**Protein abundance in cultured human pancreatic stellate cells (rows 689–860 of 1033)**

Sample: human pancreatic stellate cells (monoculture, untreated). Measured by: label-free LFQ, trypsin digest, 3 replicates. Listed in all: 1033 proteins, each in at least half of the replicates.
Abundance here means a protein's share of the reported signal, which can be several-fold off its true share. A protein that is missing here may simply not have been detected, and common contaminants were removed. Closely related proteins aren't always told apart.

| gene | accession | name | amount (%) | seen in |
| --- | --- | --- | --- | --- |
| DHX9 | Q08211 | ATP-dependent RNA helicase A | 0.015 | 3/3 |
| LIMS1 | P48059 | LIM and senescent cell antigen-like-containing domain protein 1 | 0.015 | 3/3 |
| IFI16 | Q16666 | Gamma-interferon-inducible protein 16 | 0.014 | 3/3 |
| COPB2 | P35606 | Coatomer subunit beta' | 0.014 | 3/3 |
| CAVIN3 | Q969G5 | Caveolae-associated protein 3 | 0.014 | 3/3 |
| IMPDH2 | P12268 | Inosine-5'-monophosphate dehydrogenase 2 | 0.014 | 3/3 |
| FABP5 | Q01469 | Fatty acid-binding protein 5 | 0.014 | 3/3 |
| PIN1 | Q13526 | Peptidyl-prolyl cis-trans isomerase NIMA-interacting 1 | 0.014 | 3/3 |
| SNRPE | P62304 | Small nuclear ribonucleoprotein E | 0.014 | 2/3 |
| PSMD10 | O75832 | 26S proteasome non-ATPase regulatory subunit 10 | 0.014 | 3/3 |
| GOT2 | P00505 | Aspartate aminotransferase, mitochondrial | 0.014 | 3/3 |
| SOD2 | P04179 | Superoxide dismutase [Mn], mitochondrial | 0.014 | 3/3 |
| CEP170 | Q5SW79 | Centrosomal protein of 170 kDa | 0.014 | 3/3 |
| ARCN1 | P48444 | Coatomer subunit delta | 0.014 | 3/3 |
| PSMB6 | P28072 | Proteasome subunit beta type-6 | 0.014 | 3/3 |
| CKB | P12277 | Creatine kinase B-type | 0.014 | 3/3 |
| SAFB | Q15424 | Scaffold attachment factor B1 | 0.014 | 3/3 |
| EIF4B | P23588 | Eukaryotic translation initiation factor 4B | 0.014 | 3/3 |
| ENO2 | P09104 | Gamma-enolase | 0.013 | 3/3 |
| RCN2 | Q14257 | Reticulocalbin-2 | 0.013 | 3/3 |
| GNG12 | Q9UBI6 | Guanine nucleotide-binding protein G(I)/G(S)/G(O) subunit gamma-12 | 0.013 | 3/3 |
| COLGALT1 | Q8NBJ5 | Procollagen galactosyltransferase 1 | 0.013 | 3/3 |
| RUVBL1 | Q9Y265 | RuvB-like 1 | 0.013 | 3/3 |
| PEPD | P12955 | Xaa-Pro dipeptidase | 0.013 | 3/3 |
| FDPS | P14324 | Farnesyl pyrophosphate synthase | 0.013 | 2/3 |
| PHF5A | Q7RTV0 | PHD finger-like domain-containing protein 5A | 0.013 | 3/3 |
| CCS | O14618 | Copper chaperone for superoxide dismutase | 0.013 | 3/3 |
| ME1 | P48163 | NADP-dependent malic enzyme | 0.013 | 3/3 |
| AP2M1 | Q96CW1 | AP-2 complex subunit mu | 0.013 | 3/3 |
| CHMP1A | Q9HD42 | Charged multivesicular body protein 1a | 0.013 | 3/3 |
| HNRNPC | P07910 | Heterogeneous nuclear ribonucleoproteins C1/C2 | 0.013 | 3/3 |
| CLTC | Q00610 | Clathrin heavy chain 1 | 0.013 | 3/3 |
| SF1 | Q15637 | Splicing factor 1 | 0.013 | 3/3 |
| PCNT | O95613 | Pericentrin | 0.013 | 2/3 |
| TRIP10 | Q15642 | Cdc42-interacting protein 4 | 0.013 | 3/3 |
| UCHL3 | P15374 | Ubiquitin carboxyl-terminal hydrolase isozyme L3 | 0.013 | 3/3 |
| CARS1 | P49589 | Cysteine--tRNA ligase, cytoplasmic | 0.013 | 3/3 |
| SRM | P19623 | Spermidine synthase | 0.012 | 3/3 |
| PRCP | P42785 | Lysosomal Pro-X carboxypeptidase | 0.012 | 3/3 |
| ENAH | Q8N8S7 | Protein enabled homolog | 0.012 | 3/3 |
| ATXN2 | Q99700 | Ataxin-2 | 0.012 | 3/3 |
| DENR | O43583 | Density-regulated protein | 0.012 | 2/3 |
| SUCLG2 | Q96I99 | Succinate--CoA ligase [GDP-forming] subunit beta, mitochondrial | 0.012 | 3/3 |
| SERPINB6 | P35237 | Serpin B6 | 0.012 | 3/3 |
| SGTA | O43765 | Small glutamine-rich tetratricopeptide repeat-containing protein alpha | 0.012 | 3/3 |
| SNU13 | P55769 | NHP2-like protein 1 | 0.012 | 3/3 |
| SH3KBP1 | Q96B97 | SH3 domain-containing kinase-binding protein 1 | 0.012 | 3/3 |
| PGD | P52209 | 6-phosphogluconate dehydrogenase, decarboxylating | 0.012 | 3/3 |
| COL5A2 | P05997 | Collagen alpha-2(V) chain | 0.012 | 3/3 |
| EWSR1 | Q01844 | RNA-binding protein EWS | 0.012 | 2/3 |
| FAM98B | Q52LJ0 | Protein FAM98B | 0.012 | 3/3 |
| CSDE1 | O75534 | Cold shock domain-containing protein E1 | 0.012 | 3/3 |
| CCT2 | P78371 | T-complex protein 1 subunit beta | 0.012 | 3/3 |
| GRHPR | Q9UBQ7 | Glyoxylate reductase/hydroxypyruvate reductase | 0.011 | 3/3 |
| EIF3G | O75821 | Eukaryotic translation initiation factor 3 subunit G | 0.011 | 3/3 |
| UGGT1 | Q9NYU2 | UDP-glucose:glycoprotein glucosyltransferase 1 | 0.011 | 3/3 |
| BPNT1 | O95861 | 3'(2'),5'-bisphosphate nucleotidase 1 | 0.011 | 3/3 |
| PPP2R1A | P30153 | Serine/threonine-protein phosphatase 2A 65 kDa regulatory subunit A alpha isoform | 0.011 | 3/3 |
| JPT2 | Q9H910 | Jupiter microtubule associated homolog 2 | 0.011 | 3/3 |
| NMT1 | P30419 | Glycylpeptide N-tetradecanoyltransferase 1 | 0.011 | 2/3 |
| PSME2 | Q9UL46 | Proteasome activator complex subunit 2 | 0.011 | 3/3 |
| CPNE1 | Q99829 | Copine-1 | 0.011 | 3/3 |
| PPP5C | P53041 | Serine/threonine-protein phosphatase 5 | 0.011 | 3/3 |
| CCDC6 | Q16204 | Coiled-coil domain-containing protein 6 | 0.011 | 3/3 |
| TCEA1 | P23193 | Transcription elongation factor A protein 1 | 0.011 | 3/3 |
| IMPA1 | P29218 | Inositol monophosphatase 1 | 0.011 | 3/3 |
| NAPA | P54920 | Alpha-soluble NSF attachment protein | 0.011 | 3/3 |
| SNRPD2 | P62316 | Small nuclear ribonucleoprotein Sm D2 | 0.011 | 3/3 |
| SF3A2 | Q15428 | Splicing factor 3A subunit 2 | 0.011 | 3/3 |
| HSPH1 | Q92598 | Heat shock protein 105 kDa | 0.011 | 3/3 |
| U2AF2 | P26368 | Splicing factor U2AF 65 kDa subunit | 0.011 | 3/3 |
| UBA52/UBB/UBC | P62987 | Ubiquitin-ribosomal protein eL40 fusion protein | 0.011 | 3/3 |
| TGM2 | P21980 | Protein-glutamine gamma-glutamyltransferase 2 | 0.011 | 3/3 |
| PAPSS1 | O43252 | Bifunctional 3'-phosphoadenosine 5'-phosphosulfate synthase 1 | 0.011 | 3/3 |
| CAND1 | Q86VP6 | Cullin-associated NEDD8-dissociated protein 1 | 0.011 | 3/3 |
| ATP6V1B2 | P21281 | V-type proton ATPase subunit B, brain isoform | 0.011 | 3/3 |
| USP15 | Q9Y4E8 | Ubiquitin carboxyl-terminal hydrolase 15 | 0.011 | 3/3 |
| TJP1 | Q07157 | Tight junction protein 1 | 0.011 | 3/3 |
| BOLA2 | Q9H3K6 | BolA-like protein 2 | 0.011 | 3/3 |
| P3H1 | Q32P28 | Prolyl 3-hydroxylase 1 | 0.011 | 2/3 |
| CCT7 | Q99832 | T-complex protein 1 subunit eta | 0.011 | 3/3 |
| NUCB1 | Q02818 | Nucleobindin-1 | 0.01 | 3/3 |
| DLST | P36957 | Dihydrolipoyllysine-residue succinyltransferase component of 2-oxoglutarate dehydrogenase complex, mitochondrial | 0.01 | 3/3 |
| PICALM | Q13492 | Phosphatidylinositol-binding clathrin assembly protein | 0.01 | 3/3 |
| PSMA3 | P25788 | Proteasome subunit alpha type-3 | 0.01 | 3/3 |
| TUBB2A/TUBB2B | Q13885 | Tubulin beta-2A chain | 0.01 | 2/3 |
| DNAJC8 | O75937 | DnaJ homolog subfamily C member 8 | 0.01 | 3/3 |
| ALYREF | Q86V81 | THO complex subunit 4 | 0.01 | 3/3 |
| PLBD2 | Q8NHP8 | Putative phospholipase B-like 2 | 0.01 | 3/3 |
| XRCC5 | P13010 | X-ray repair cross-complementing protein 5 | 0.01 | 3/3 |
| PPA2 | Q9H2U2 | Inorganic pyrophosphatase 2, mitochondrial | 0.01 | 2/3 |
| ADK | P55263 | Adenosine kinase | 0.01 | 3/3 |
| PPP2CA | P67775 | Serine/threonine-protein phosphatase 2A catalytic subunit alpha isoform | 0.01 | 3/3 |
| SUGT1 | Q9Y2Z0 | Protein SGT1 homolog | 0.0099 | 3/3 |
| AGA | P20933 | N(4)-(beta-N-acetylglucosaminyl)-L-asparaginase | 0.0099 | 3/3 |
| OSTF1 | Q92882 | Osteoclast-stimulating factor 1 | 0.0097 | 2/3 |
| TCP1 | P17987 | T-complex protein 1 subunit alpha | 0.0097 | 3/3 |
| SNX12 | Q9UMY4 | Sorting nexin-12 | 0.0097 | 3/3 |
| GNPNAT1 | Q96EK6 | Glucosamine 6-phosphate N-acetyltransferase | 0.0097 | 2/3 |
| PSMA4 | P25789 | Proteasome subunit alpha type-4 | 0.0097 | 3/3 |
| EIF4A1 | P60842 | Eukaryotic initiation factor 4A-I | 0.0096 | 3/3 |
| ERO1A | Q96HE7 | ERO1-like protein alpha | 0.0096 | 3/3 |
| PSMD6 | Q15008 | 26S proteasome non-ATPase regulatory subunit 6 | 0.0095 | 2/3 |
| ARL3 | P36405 | ADP-ribosylation factor-like protein 3 | 0.0095 | 3/3 |
| DYNC1H1 | Q14204 | Cytoplasmic dynein 1 heavy chain 1 | 0.0095 | 3/3 |
| SAE1 | Q9UBE0 | SUMO-activating enzyme subunit 1 | 0.0094 | 3/3 |
| DPY30 | Q9C005 | Protein dpy-30 homolog | 0.0094 | 3/3 |
| GFPT1 | Q06210 | Glutamine--fructose-6-phosphate aminotransferase [isomerizing] 1 | 0.0094 | 3/3 |
| WASF2 | Q9Y6W5 | Actin-binding protein WASF2 | 0.0094 | 3/3 |
| EIF3D | O15371 | Eukaryotic translation initiation factor 3 subunit D | 0.0093 | 3/3 |
| RAB11B/RAB11A | Q15907 | Ras-related protein Rab-11B | 0.0093 | 3/3 |
| ERC1 | Q8IUD2 | ELKS/Rab6-interacting/CAST family member 1 | 0.0092 | 3/3 |
| TWF2 | Q6IBS0 | Twinfilin-2 | 0.0091 | 3/3 |
| ADSS2 | P30520 | Adenylosuccinate synthetase isozyme 2 | 0.0091 | 3/3 |
| PSMC4 | P43686 | 26S proteasome regulatory subunit 6B | 0.0091 | 3/3 |
| GPX4 | P36969 | Phospholipid hydroperoxide glutathione peroxidase GPX4 | 0.0089 | 3/3 |
| TXN2 | Q99757 | Thioredoxin, mitochondrial | 0.0089 | 2/3 |
| MYO1E | Q12965 | Unconventional myosin-Ie | 0.0088 | 2/3 |
| PFDN6 | O15212 | Prefoldin subunit 6 | 0.0088 | 3/3 |
| RPLP0/RPLP0P6 | P05388 | Large ribosomal subunit protein uL10 | 0.0088 | 2/3 |
| HINT2 | Q9BX68 | Adenosine 5'-monophosphoramidase HINT2 | 0.0087 | 2/3 |
| TOMM34 | Q15785 | Mitochondrial import receptor subunit TOM34 | 0.0087 | 3/3 |
| RTN4 | Q9NQC3 | Reticulon-4 | 0.0087 | 2/3 |
| COPB1 | P53618 | Coatomer subunit beta | 0.0087 | 2/3 |
| SMS | P52788 | Spermine synthase | 0.0087 | 3/3 |
| CTNNA1 | P35221 | Catenin alpha-1 | 0.0086 | 3/3 |
| CHMP3 | Q9Y3E7 | Charged multivesicular body protein 3 | 0.0085 | 3/3 |
| SRRM2 | Q9UQ35 | Serine/arginine repetitive matrix protein 2 | 0.0084 | 3/3 |
| CRKL | P46109 | Crk-like protein | 0.0084 | 3/3 |
| TIMM8A | O60220 | Mitochondrial import inner membrane translocase subunit Tim8 A | 0.0083 | 3/3 |
| CBFB | Q13951 | Core-binding factor subunit beta | 0.0081 | 3/3 |
| CHMP1B | Q7LBR1 | Charged multivesicular body protein 1b | 0.008 | 2/3 |
| PAFAH1B2 | P68402 | Platelet-activating factor acetylhydrolase IB subunit alpha2 | 0.008 | 3/3 |
| PDHA1 | P08559 | Pyruvate dehydrogenase E1 component subunit alpha, somatic form, mitochondrial | 0.008 | 2/3 |
| HNRNPR | O43390 | Heterogeneous nuclear ribonucleoprotein R | 0.0079 | 3/3 |
| SNX6 | Q9UNH7 | Sorting nexin-6 | 0.0079 | 3/3 |
| GTF2F1 | P35269 | General transcription factor IIF subunit 1 | 0.0078 | 3/3 |
| LRRC47 | Q8N1G4 | Leucine-rich repeat-containing protein 47 | 0.0078 | 3/3 |
| CSTB | P04080 | Cystatin-B | 0.0078 | 2/3 |
| FN3KRP | Q9HA64 | Ketosamine-3-kinase | 0.0078 | 2/3 |
| VARS1 | P26640 | Valine--tRNA ligase | 0.0077 | 3/3 |
| CCT3 | P49368 | T-complex protein 1 subunit gamma | 0.0077 | 3/3 |
| NAPG | Q99747 | Gamma-soluble NSF attachment protein | 0.0077 | 3/3 |
| DYNC1LI2 | O43237 | Cytoplasmic dynein 1 light intermediate chain 2 | 0.0076 | 3/3 |
| LRRFIP1 | Q32MZ4 | Leucine-rich repeat flightless-interacting protein 1 | 0.0075 | 3/3 |
| NUDCD2 | Q8WVJ2 | NudC domain-containing protein 2 | 0.0075 | 3/3 |
| PSMD1 | Q99460 | 26S proteasome non-ATPase regulatory subunit 1 | 0.0074 | 3/3 |
| TNKS1BP1 | Q9C0C2 | 182 kDa tankyrase-1-binding protein | 0.0074 | 2/3 |
| EIF3A | Q14152 | Eukaryotic translation initiation factor 3 subunit A | 0.0074 | 3/3 |
| BCAP31 | P51572 | B-cell receptor-associated protein 31 | 0.0074 | 3/3 |
| HYOU1 | Q9Y4L1 | Hypoxia up-regulated protein 1 | 0.0074 | 3/3 |
| DDX39B | Q13838 | Spliceosome RNA helicase DDX39B | 0.0073 | 3/3 |
| MAT2B | Q9NZL9 | Methionine adenosyltransferase 2 subunit beta | 0.0073 | 3/3 |
| RAB7A | P51149 | Ras-related protein Rab-7a | 0.0073 | 3/3 |
| ACADVL | P49748 | Very long-chain specific acyl-CoA dehydrogenase, mitochondrial | 0.0072 | 3/3 |
| USP5 | P45974 | Ubiquitin carboxyl-terminal hydrolase 5 | 0.0072 | 3/3 |
| PCNA | P12004 | Proliferating cell nuclear antigen | 0.0072 | 3/3 |
| SHMT2 | P34897 | Serine hydroxymethyltransferase, mitochondrial | 0.0072 | 3/3 |
| GMPR2 | Q9P2T1 | GMP reductase 2 | 0.0072 | 3/3 |
| PSPH | P78330 | Phosphoserine phosphatase | 0.0071 | 2/3 |
| PPIF | P30405 | Peptidyl-prolyl cis-trans isomerase F, mitochondrial | 0.0071 | 3/3 |
| DEK | P35659 | Protein DEK | 0.007 | 3/3 |
| NSFL1C | Q9UNZ2 | NSFL1 cofactor p47 | 0.007 | 3/3 |
| CAPN2 | P17655 | Calpain-2 catalytic subunit | 0.007 | 3/3 |
| KRT8 | P05787 | Keratin, type II cytoskeletal 8 | 0.007 | 3/3 |
| PYM1 | Q9BRP8 | Partner of Y14 and mago | 0.007 | 2/3 |
| ROCK2 | O75116 | Rho-associated protein kinase 2 | 0.007 | 3/3 |
| GOT1 | P17174 | Aspartate aminotransferase, cytoplasmic | 0.007 | 3/3 |
| RPA3 | P35244 | Replication protein A 14 kDa subunit | 0.0069 | 3/3 |
| QKI | Q96PU8 | KH domain-containing RNA-binding protein QKI | 0.0068 | 3/3 |
| SPAG9 | O60271 | C-Jun-amino-terminal kinase-interacting protein 4 | 0.0068 | 3/3 |
| AIMP2 | Q13155 | Aminoacyl tRNA synthase complex-interacting multifunctional protein 2 | 0.0068 | 3/3 |